# PF3D7_1428300 (Proliferation-associated protein 2g4, putative), Plasmodium falciparum

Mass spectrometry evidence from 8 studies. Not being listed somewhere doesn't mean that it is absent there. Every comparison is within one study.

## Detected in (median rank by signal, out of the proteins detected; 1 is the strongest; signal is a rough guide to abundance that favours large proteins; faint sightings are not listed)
• asexual blood stage (Plasmodium falciparum with Homo sapiens); #70 of 5900 (1 study)
• cultured cells; #140 of 3500 (3 studies, 89 to 250)
• stage V gametocytes; #200 of 2300 (1 study)
• cultured cells (Plasmodium falciparum with Homo sapiens); #410 of 2500 (1 study)
• gametocytes; #590 of 4300 (1 study)

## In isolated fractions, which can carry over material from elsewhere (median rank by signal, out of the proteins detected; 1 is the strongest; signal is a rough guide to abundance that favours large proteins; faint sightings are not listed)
• gametocytes, 25-35% sucrose fraction; #240 of 1600 (1 study)
• gametocytes, 35-45% sucrose fraction; #280 of 1700 (1 study)
• gametocytes, 45-60% sucrose fraction; #280 of 1700 (1 study)

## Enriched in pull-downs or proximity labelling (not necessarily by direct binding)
• PfAP2-P-3HA pull-down vs control pull-down, in anti-HA immunoprecipitates from Plasmodium falciparum DiCre clone II3 parasites in human erythrocytes at 16 h post-invasion: 2.7x (n=3)